P81947 (Tubulin alpha-1B chain), Bos taurus

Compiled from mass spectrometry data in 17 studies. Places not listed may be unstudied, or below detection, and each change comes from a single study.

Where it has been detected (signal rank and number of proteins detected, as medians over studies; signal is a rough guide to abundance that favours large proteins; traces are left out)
  myoblasts: #3 of 4800 (1 study)
  arcuate nucleus: #3 of 4300 (1 study)
  cerebral cortex: #5 of 1200 (1 study)
  anterior pituitary: #18 of 3800 (1 study)
  kidney: #28 of 5200 (1 study)
  blastocyst: #28 of 2300 (1 study)
  cumulus cells: #27 of 2100 (1 study)
  vitreous humor: #23 of 1200 (1 study)
  rumen epithelium: #64 of 3000 (1 study)
  granulosa cells: #210 of 4100 (1 study)
  blood serum: #71 of 400 (1 study)
  skeletal muscle: #460 of 940 (1 study)
  sperm: #740 of 1600 (2 studies, 550 to 930)

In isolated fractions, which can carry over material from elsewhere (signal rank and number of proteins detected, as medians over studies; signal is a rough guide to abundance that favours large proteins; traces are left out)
  vitreous humor, extracellular vesicles: #3 of 970 (1 study)
  retinal rod outer segment discs, membranes: #2 of 380 (1 study)
  uterine fluid, extracellular vesicles: #22 of 2100 (1 study)
  retinal rod outer segment discs, soluble fraction: #10 of 140 (1 study)
  BL20 cells, extracellular vesicles (Bos taurus with Theileria annulata): #26 of 810 (1 study)